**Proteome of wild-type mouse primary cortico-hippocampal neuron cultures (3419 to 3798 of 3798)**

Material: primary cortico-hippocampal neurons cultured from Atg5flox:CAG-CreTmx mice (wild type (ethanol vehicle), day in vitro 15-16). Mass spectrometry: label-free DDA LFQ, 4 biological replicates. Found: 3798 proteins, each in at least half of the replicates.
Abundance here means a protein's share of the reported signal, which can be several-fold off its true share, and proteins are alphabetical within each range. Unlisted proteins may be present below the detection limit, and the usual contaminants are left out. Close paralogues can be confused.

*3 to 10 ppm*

| Symbol | Protein name |
| --- | --- |
| Aamdc | Mth938 domain-containing protein |
| Afg3l1 | Mitochondrial inner membrane m-AAA protease component AFG3L1 |
| Agtpbp1 | Cytosolic carboxypeptidase 1 |
| Aktip | AKT-interacting protein |
| Alg5 | Dolichyl-phosphate beta-glucosyltransferase |
| Anapc2 | Anaphase-promoting complex subunit 2 |
| Ankh | Mineralization regulator ANKH |
| Ankrd13d | Ankyrin repeat domain-containing protein 13D |
| Apba2 | Amyloid-beta A4 precursor protein-binding family A member 2 |
| Araf | Serine/threonine-protein kinase A-Raf |
| Arhgap31 | Rho GTPase-activating protein 31 |
| Arl5a | ADP-ribosylation factor-like protein 5A |
| Atad3a | ATPase family AAA domain-containing protein 3A |
| Atg2b | Autophagy-related protein 2 homolog B |
| Atpaf2 | ATP synthase mitochondrial F1 complex assembly factor 2 |
| B3gat3 | Galactosylgalactosylxylosylprotein 3-beta-glucuronosyltransferase 3 |
| Bace1 | Beta-secretase 1 |
| Bcap29 | B-cell receptor-associated protein 29 |
| Bmpr2 | Bone morphogenetic protein receptor type-2 |
| Borcs5 | BLOC-1-related complex subunit 5 |
| Castor2 | Cytosolic arginine sensor for mTORC1 subunit 2 |
| Cav2 | Caveolin-2 |
| Ccdc93 | Coiled-coil domain-containing protein 93 |
| Ccny | Cyclin-Y |
| Cd276 | CD276 antigen |
| Cdc5l | Cell division cycle 5-like protein |
| Celf3 | CUGBP Elav-like family member 3 |
| Cert1 | Ceramide transfer protein |
| Cetn2 | Centrin-2 |
| Cfdp1 | Craniofacial development protein 1 |
| Clcc1 | Chloride channel CLIC-like protein 1 |
| Clvs2 | Clavesin-2 |
| Cnot2 | CCR4-NOT transcription complex subunit 2 |
| Cntn2 | Contactin-2 |
| Coa7 | Cytochrome c oxidase assembly factor 7 |
| Col4a1 | Collagen alpha-1(IV) chain |
| Comtd1 | Catechol O-methyltransferase domain-containing protein 1 |
| Crbn | Protein cereblon |
| Cyb5r1 | NADH-cytochrome b5 reductase 1 |
| Cygb | Cytoglobin |
| Ddi2 | Protein DDI1 homolog 2 |
| Dhx57 | Putative ATP-dependent RNA helicase DHX57 |
| Diras1 | GTP-binding protein Di-Ras1 |
| Dmwd | Dystrophia myotonica WD repeat-containing protein |
| Dnajb12 | DnaJ homolog subfamily B member 12 |
| Dr1 | Protein Dr1 |
| Drap1 | Dr1-associated corepressor |
| Eefsec | Selenocysteine-specific elongation factor |
| Eif4ebp2 | Eukaryotic translation initiation factor 4E-binding protein 2 |
| Faf1 | FAS-associated factor 1 |
| Fah | Fumarylacetoacetase |
| Fam114a1 | Protein Noxp20 |
| Fat4 | Protocadherin Fat 4 |
| Fbxo7 | F-box only protein 7 |
| Flrt3 | Leucine-rich repeat transmembrane protein FLRT3 |
| Fry | Protein furry homolog |
| Galns | N-acetylgalactosamine-6-sulfatase |
| Galnt1 | Polypeptide N-acetylgalactosaminyltransferase 1 |
| Gba2 | Non-lysosomal glucosylceramidase |
| Gpr107 | Protein GPR107 |
| Gpx7 | Glutathione peroxidase 7 |
| Hcn1 | Potassium/sodium hyperpolarization-activated cyclic nucleotide-gated channel 1 |
| Heatr5b | HEAT repeat-containing protein 5B |
| Hspa14 | Heat shock 70 kDa protein 14 |
| Ica1 | Islet cell autoantigen 1 |
| Islr2 | Immunoglobulin superfamily containing leucine-rich repeat protein 2 |
| Kcnip4 | Kv channel-interacting protein 4 |
| Lamp5 | Lysosome-associated membrane glycoprotein 5 |
| Letmd1 | LETM1 domain-containing protein 1 |
| Lrrc58 | Leucine-rich repeat-containing protein 58 |
| Lrrfip2 | Leucine-rich repeat flightless-interacting protein 2 |
| Lsm4 | U6 snRNA-associated Sm-like protein LSm4 |
| Mal2 | Protein MAL2 |
| Mapk9 | Mitogen-activated protein kinase 9 |
| Mars2 | Methionine--tRNA ligase, mitochondrial |
| Mecp2 | Methyl-CpG-binding protein 2 |
| Mfn1 | Mitofusin-1 |
| Mgrn1 | E3 ubiquitin-protein ligase MGRN1 |
| Mllt11 | Protein AF1q |
| Mpp3 | MAGUK p55 subfamily member 3 |
| Mrpl1 | Large ribosomal subunit protein uL1m |
| Mrpl10 | Large ribosomal subunit protein uL10m |
| Mrpl11 | Large ribosomal subunit protein uL11m |
| Mrpl14 | Large ribosomal subunit protein uL14m |
| Mrpl9 | Large ribosomal subunit protein bL9m |
| Mrps16 | Small ribosomal subunit protein bS16m |
| Mtmr1 | Phosphatidylinositol-3-phosphate phosphatase MTMR1 |
| Mtrex | Exosome RNA helicase MTR4 |
| Mxra7 | Matrix-remodeling-associated protein 7 |
| Myadm | Myeloid-associated differentiation marker |
| Nanp | N-acylneuraminate-9-phosphatase |
| Ncoa7 | Nuclear receptor coactivator 7 |
| Nek9 | Serine/threonine-protein kinase Nek9 |
| Nop56 | Nucleolar protein 56 |
| Opa3 | Optic atrophy 3 protein homolog |
| Oxnad1 | Oxidoreductase NAD-binding domain-containing protein 1 |
| Pam16 | Mitochondrial import inner membrane translocase subunit TIM16 |
| Pcsk2 | Neuroendocrine convertase 2 |
| Pde12 | 2',5'-phosphodiesterase 12 |
| Pgbd5 | PiggyBac transposable element-derived protein 5 |
| Phkb | Phosphorylase b kinase regulatory subunit beta |
| Pisd | Phosphatidylserine decarboxylase proenzyme, mitochondrial |
| Pja2 | E3 ubiquitin-protein ligase Praja-2 |
| Pltp | Phospholipid transfer protein |
| Pomgnt2 | Protein O-linked-mannose beta-1,4-N-acetylglucosaminyltransferase 2 |
| Prickle2 | Prickle-like protein 2 |
| Prkaa2 | 5'-AMP-activated protein kinase catalytic subunit alpha-2 |
| Prpf40a | Pre-mRNA-processing factor 40 homolog A |
| Prrt1 | Proline-rich transmembrane protein 1 |
| Ptn | Pleiotrophin |
| Ptprn2 | Receptor-type tyrosine-protein phosphatase N2 |
| Pym1 | Partner of Y14 and mago |
| Rab33b | Ras-related protein Rab-33B |
| Rapgef4 | Rap guanine nucleotide exchange factor 4 |
| Rbm39 | RNA-binding protein 39 |
| Rbsn | Rabenosyn-5 |
| Rgs7bp | Regulator of G-protein signaling 7-binding protein |
| Rhot2 | Mitochondrial Rho GTPase 2 |
| Rnf114 | E3 ubiquitin-protein ligase RNF114 |
| Rpa2 | Replication protein A 32 kDa subunit |
| Rpl36 | Large ribosomal subunit protein eL36 |
| Saraf | Store-operated calcium entry-associated regulatory factor |
| Sec14l2 | SEC14-like protein 2 |
| Sec24a | Protein transport protein Sec24A |
| Selenot | Thioredoxin reductase-like selenoprotein T |
| Sema4a | Semaphorin-4A |
| Serpinb1b/Serpinb1a | Leukocyte elastase inhibitor B |
| Sgsm1 | Small G protein signaling modulator 1 |
| Sh3bgrl2 | SH3 domain-binding glutamic acid-rich-like protein 2 |
| Sh3gl3 | Endophilin-A3 |
| Shisa4 | Protein shisa-4 |
| Siae | Sialate O-acetylesterase |
| Slc2a13 | Proton myo-inositol cotransporter |
| Slc4a8 | Electroneutral sodium bicarbonate exchanger 1 |
| Slc7a1 | High affinity cationic amino acid transporter 1 |
| Slc7a8 | Large neutral amino acids transporter small subunit 2 |
| Smarce1 | SWI/SNF-related matrix-associated actin-dependent regulator of chromatin subfamily E member 1 |
| Snx17 | Sorting nexin-17 |
| Specc1l | Cytospin-A |
| Spg7 | Mitochondrial inner membrane m-AAA protease component paraplegin |
| Sqle | Squalene monooxygenase |
| Srpra | Signal recognition particle receptor subunit alpha |
| Stambp | STAM-binding protein |
| Stk24/Stk26 | Serine/threonine-protein kinase 24 |
| Stk38l | Serine/threonine-protein kinase 38-like |
| Stum | Protein stum homolog |
| Sympk | Symplekin |
| Tbc1d13 | TBC1 domain family member 13 |
| Tbc1d17 | TBC1 domain family member 17 |
| Tex2 | Testis-expressed protein 2 |
| Them6 | Protein THEM6 |
| Thsd7a | Thrombospondin type-1 domain-containing protein 7A |
| Tmed8 | Protein TMED8 |
| Tmem38a | Trimeric intracellular cation channel type A |
| Tmem87a | Transmembrane protein 87A |
| Tmtc3 | Protein O-mannosyl-transferase TMTC3 |
| Tor3a | Torsin-3A |
| Trappc13 | Trafficking protein particle complex subunit 13 |
| Trmt61a | tRNA (adenine(58)-N(1))-methyltransferase catalytic subunit TRMT61A |
| Ube2j1 | Ubiquitin-conjugating enzyme E2 J1 |
| Ubxn2b | UBX domain-containing protein 2B |
| Ufsp2 | Ufm1-specific protease 2 |
| Umps | Uridine 5'-monophosphate synthase |
| Unc119b | Protein unc-119 homolog B |
| Usp11 | Ubiquitin carboxyl-terminal hydrolase 11 |
| Usp39 | Ubiquitin carboxyl-terminal hydrolase 39 |
| Vps26c | Vacuolar protein sorting-associated protein 26C |
| Xkr4 | XK-related protein 4 |
| Ybx3 | Y-box-binding protein 3 |
| Zfr | Zinc finger RNA-binding protein |
| Znf326 | DBIRD complex subunit ZNF326 |

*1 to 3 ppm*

| Gene | Protein |
| --- | --- |
| Acad11 | Acyl-CoA dehydrogenase family member 11 |
| Acox3 | Peroxisomal acyl-coenzyme A oxidase 3 |
| Acp6 | Lysophosphatidic acid phosphatase type 6 |
| Actl6a | Actin-like protein 6A |
| Adgrg1 | Adhesion G-protein coupled receptor G1 |
| Agpat5 | 1-acyl-sn-glycerol-3-phosphate acyltransferase epsilon |
| Aida | Axin interactor, dorsalization-associated protein |
| Ankle2 | Ankyrin repeat and LEM domain-containing protein 2 |
| Ano6 | Anoctamin-6 |
| Arfgap3 | ADP-ribosylation factor GTPase-activating protein 3 |
| Arhgap17 | Rho GTPase-activating protein 17 |
| Arhgap21 | Rho GTPase-activating protein 21 |
| Arhgef10/Arhgef10l | Rho guanine nucleotide exchange factor 10 |
| Arhgef18 | Rho guanine nucleotide exchange factor 18 |
| Atg9a | Autophagy-related protein 9A |
| Atrnl1 | Attractin-like protein 1 |
| Bcas1 | Breast carcinoma-amplified sequence 1 homolog |
| Bmerb1 | bMERB domain-containing protein 1 |
| Brinp2 | BMP/retinoic acid-inducible neural-specific protein 2 |
| Bud31 | Protein BUD31 homolog |
| Carmil2 | Capping protein, Arp2/3 and myosin-I linker protein 2 |
| Cast | Calpastatin |
| Cc2d1a | Coiled-coil and C2 domain-containing protein 1A |
| Cck | Cholecystokinin |
| Ccz1 | Vacuolar fusion protein CCZ1 homolog |
| Cdc42ep4 | Cdc42 effector protein 4 |
| Cdc42se2 | CDC42 small effector protein 2 |
| Cdk17 | Cyclin-dependent kinase 17 |
| Celsr2 | Cadherin EGF LAG seven-pass G-type receptor 2 |
| Clcn6 | H(+)/Cl(-) exchange transporter 6 |
| Clec16a | Protein CLEC16A |
| Cnot10 | CCR4-NOT transcription complex subunit 10 |
| Cntnap5a/Cntnap5c | Contactin-associated protein like 5-1 |
| Cog2 | Conserved oligomeric Golgi complex subunit 2 |
| Col5a1 | Collagen alpha-1(V) chain |
| Commd5 | COMM domain-containing protein 5 |
| Commd6 | COMM domain-containing protein 6 |
| Coq3 | Ubiquinone biosynthesis O-methyltransferase, mitochondrial |
| Cpne3 | Copine-3 |
| Cpsf2 | Cleavage and polyadenylation specificity factor subunit 2 |
| Csnk1g1 | Casein kinase I isoform gamma-1 |
| Ctnnbip1 | Beta-catenin-interacting protein 1 |
| Ctnnbl1 | Beta-catenin-like protein 1 |
| Ctps2 | CTP synthase 2 |
| Ctsh | Pro-cathepsin H |
| Ctu1 | Cytoplasmic tRNA 2-thiolation protein 1 |
| Cyhr1 | Cysteine and histidine-rich protein 1 |
| Dab2 | Disabled homolog 2 |
| Dcaf8 | DDB1- and CUL4-associated factor 8 |
| Dctn5 | Dynactin subunit 5 |
| Dhrs7b | Dehydrogenase/reductase SDR family member 7B |
| Dhx30 | ATP-dependent RNA helicase DHX30 |
| Disp2 | Protein dispatched homolog 2 |
| Dmxl1 | DmX-like protein 1 |
| Dop1a | Protein DOP1A |
| Dtx3 | Probable E3 ubiquitin-protein ligase DTX3 |
| Dus3l | tRNA-dihydrouridine(47) synthase [NAD(P)(+)]-like |
| Dysf | Dysferlin |
| Elp5 | Elongator complex protein 5 |
| Emc4 | ER membrane protein complex subunit 4 |
| Entpd5 | Ectonucleoside triphosphate diphosphohydrolase 5 |
| Fam98a | Protein FAM98A |
| Fbxo42 | F-box only protein 42 |
| Fcsk | L-fucose kinase |
| Fdft1 | Squalene synthase |
| Fez2 | Fasciculation and elongation protein zeta-2 |
| Gdpgp1 | GDP-D-glucose phosphorylase 1 |
| Ggact | Gamma-glutamylaminecyclotransferase |
| Ghitm | Growth hormone-inducible transmembrane protein |
| Gnpat | Dihydroxyacetone phosphate acyltransferase |
| Gramd1a | Protein Aster-A |
| Grk6 | G protein-coupled receptor kinase 6 |
| Gstk1 | Glutathione S-transferase kappa 1 |
| Hk3 | Hexokinase-3 |
| Ift122 | Intraflagellar transport protein 122 homolog |
| Ikbkg | NF-kappa-B essential modulator |
| Ints14 | Integrator complex subunit 14 |
| Ints3 | Integrator complex subunit 3 |
| Ip6k1 | Inositol hexakisphosphate kinase 1 |
| Iscu | Iron-sulfur cluster assembly enzyme ISCU |
| Katnal1 | Katanin p60 ATPase-containing subunit A-like 1 |
| Kctd5 | BTB/POZ domain-containing protein KCTD5 |
| Kpna2 | Importin subunit alpha-1 |
| Lars2 | Probable leucine--tRNA ligase, mitochondrial |
| Lpcat1 | Lysophosphatidylcholine acyltransferase 1 |
| Lpgat1 | Acyl-CoA:lysophosphatidylglycerol acyltransferase 1 |
| Lrfn5 | Leucine-rich repeat and fibronectin type-III domain-containing protein 5 |
| Lrrc8b | Volume-regulated anion channel subunit LRRC8B |
| Manba | Beta-mannosidase |
| Mbd3 | Methyl-CpG-binding domain protein 3 |
| Megf9 | Multiple epidermal growth factor-like domains protein 9 |
| Mest | Mesoderm-specific transcript protein |
| Mocs2 | Molybdopterin synthase sulfur carrier subunit |
| Mrpl17 | Large ribosomal subunit protein bL17m |
| Mrpl20 | Large ribosomal subunit protein bL20m |
| Mrpl23 | Large ribosomal subunit protein uL23m |
| Mrpl49 | Large ribosomal subunit protein mL49 |
| Mrpl58 | Large ribosomal subunit protein mL62 |
| Mrps15 | Small ribosomal subunit protein uS15m |
| Mtmr2 | Phosphatidylinositol-3,5-bisphosphate 3-phosphatase MTMR2 |
| Mtmr6 | Phosphatidylinositol-3,5-bisphosphate 3-phosphatase MTMR6 |
| Mvp | Major vault protein |
| Myo1e | Unconventional myosin-Ie |
| Ncbp1 | Nuclear cap-binding protein subunit 1 |
| Ncoa5 | Nuclear receptor coactivator 5 |
| Ngly1 | Peptide-N(4)-(N-acetyl-beta-glucosaminyl)asparagine amidase |
| Notch2 | Neurogenic locus notch homolog protein 2 |
| Npc1 | NPC intracellular cholesterol transporter 1 |
| Nrp2 | Neuropilin-2 |
| Nsg1 | Neuronal vesicle trafficking-associated protein 1 |
| Nsmf | NMDA receptor synaptonuclear signaling and neuronal migration factor |
| Nub1 | NEDD8 ultimate buster 1 |
| Nubp1 | Cytosolic Fe-S cluster assembly factor NUBP1 |
| Nudt7 | Peroxisomal coenzyme A diphosphatase NUDT7 |
| Nufip2 | FMR1-interacting protein NUFIP2 |
| Nup133 | Nuclear pore complex protein Nup133 |
| Nup214 | Nuclear pore complex protein Nup214 |
| Ogfod1 | Prolyl 3-hydroxylase OGFOD1 |
| Oxsm | 3-oxoacyl-[acyl-carrier-protein] synthase, mitochondrial |
| Papola/Papolb | Poly(A) polymerase alpha |
| Pcdha4/Pcdha7/Pcdha9 | Protocadherin alpha-4 |
| Pdcl3 | Phosducin-like protein 3 |
| Phlda3 | Pleckstrin homology-like domain family A member 3 |
| Phldb1 | Pleckstrin homology-like domain family B member 1 |
| Pkp4 | Plakophilin-4 |
| Plod2 | Procollagen-lysine,2-oxoglutarate 5-dioxygenase 2 |
| Plppr2 | Phospholipid phosphatase-related protein type 2 |
| Pnck | Calcium/calmodulin-dependent protein kinase type 1B |
| Podxl | Podocalyxin |
| Polr2a | DNA-directed RNA polymerase II subunit RPB1 |
| Pon3 | Serum paraoxonase/lactonase 3 |
| Porcn | Protein-serine O-palmitoleoyltransferase porcupine |
| Ppic | Peptidyl-prolyl cis-trans isomerase C |
| Ppih | Peptidyl-prolyl cis-trans isomerase H |
| Ppm1l | Protein phosphatase 1L |
| Ppp4r2 | Serine/threonine-protein phosphatase 4 regulatory subunit 2 |
| Prpf31 | U4/U6 small nuclear ribonucleoprotein Prp31 |
| Prpf6 | Pre-mRNA-processing factor 6 |
| Psmg2 | Proteasome assembly chaperone 2 |
| Ptprn | Receptor-type tyrosine-protein phosphatase-like N |
| Ptpro | Receptor-type tyrosine-protein phosphatase O |
| Q91WE4 | UPF0729 protein C18orf32 homolog |
| Q922M7 | Ashwin |
| Qsox1 | Sulfhydryl oxidase 1 |
| Rab22a | Ras-related protein Rab-22A |
| Rabepk | Rab9 effector protein with kelch motifs |
| Rabgef1 | Rab5 GDP/GTP exchange factor |
| Rars2 | Probable arginine--tRNA ligase, mitochondrial |
| Rbm17 | Splicing factor 45 |
| Rchy1 | RING finger and CHY zinc finger domain-containing protein 1 |
| Rhof | Rho-related GTP-binding protein RhoF |
| Rras | Ras-related protein R-Ras |
| Scly | Selenocysteine lyase |
| Selenoo | Protein adenylyltransferase SelO, mitochondrial |
| Sfrp1 | Secreted frizzled-related protein 1 |
| Slc16a2 | Monocarboxylate transporter 8 |
| Slitrk1 | SLIT and NTRK-like protein 1 |
| Snrnp40 | U5 small nuclear ribonucleoprotein 40 kDa protein |
| Snx18 | Sorting nexin-18 |
| Snx9 | Sorting nexin-9 |
| Strbp | Spermatid perinuclear RNA-binding protein |
| Supt6h | Transcription elongation factor SPT6 |
| Surf1 | Surfeit locus protein 1 |
| Tacc2 | Transforming acidic coiled-coil-containing protein 2 |
| Tbck | TBC domain-containing protein kinase-like protein |
| Tgfbr3 | Transforming growth factor beta receptor type 3 |
| Tia1 | Cytotoxic granule associated RNA binding protein TIA1 |
| Tiam1 | Rho guanine nucleotide exchange factor TIAM1 |
| Tiam2 | Rho guanine nucleotide exchange factor TIAM2 |
| Timm23 | Mitochondrial import inner membrane translocase subunit Tim23 |
| Tmcc1 | Transmembrane and coiled-coil domains protein 1 |
| Tmed3 | Transmembrane emp24 domain-containing protein 3 |
| Tor1aip2 | Torsin-1A-interacting protein 2 |
| Tor1b | Torsin-1B |
| Tp53rkb | EKC/KEOPS complex subunit Tp53rkb |
| Tra2b | Transformer-2 protein homolog beta |
| Trappc12 | Trafficking protein particle complex subunit 12 |
| Trim67 | Tripartite motif-containing protein 67 |
| Trip6 | Thyroid receptor-interacting protein 6 |
| Tsc1 | Hamartin |
| Ttc9c | Tetratricopeptide repeat protein 9C |
| Tubb1 | Tubulin beta-1 chain |
| Tubgcp2 | Gamma-tubulin complex component 2 |
| U2surp | U2 snRNP-associated SURP motif-containing protein |
| Ubap2 | Ubiquitin-associated protein 2 |
| Ubash3b | Ubiquitin-associated and SH3 domain-containing protein B |
| Ubp1 | Upstream-binding protein 1 |
| Ubr3 | E3 ubiquitin-protein ligase UBR3 |
| Uck1 | Uridine-cytidine kinase 1 |
| Vamp3 | Vesicle-associated membrane protein 3 |
| Vash1 | Tubulinyl-Tyr carboxypeptidase 1 |
| Vps37b | Vacuolar protein sorting-associated protein 37B |
| Wdr35 | WD repeat-containing protein 35 |
| Wdr45 | WD repeat domain phosphoinositide-interacting protein 4 |
| Xpr1 | Solute carrier family 53 member 1 |
| Xxylt1 | Xyloside xylosyltransferase 1 |
| Zfyve1 | Zinc finger FYVE domain-containing protein 1 |
| Zmym3 | Zinc finger MYM-type protein 3 |
| Zng1 | Zinc-regulated GTPase metalloprotein activator 1 |
| Znrd2 | Protein ZNRD2 |

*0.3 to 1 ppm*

| Gene | Protein |
| --- | --- |
| Akap10 | A-kinase anchor protein 10, mitochondrial |
| Arhgef9 | Rho guanine nucleotide exchange factor 9 |
| Dock11 | Dedicator of cytokinesis protein 11 |
| Ecsit | Evolutionarily conserved signaling intermediate in Toll pathway, mitochondrial |
| Enpp4 | Bis(5'-adenosyl)-triphosphatase enpp4 |
| Heatr3 | HEAT repeat-containing protein 3 |
| Prpf3 | U4/U6 small nuclear ribonucleoprotein Prp3 |
| Slc25a19 | Mitochondrial thiamine pyrophosphate carrier |
| Slc2a6 | Solute carrier family 2, facilitated glucose transporter member 6 |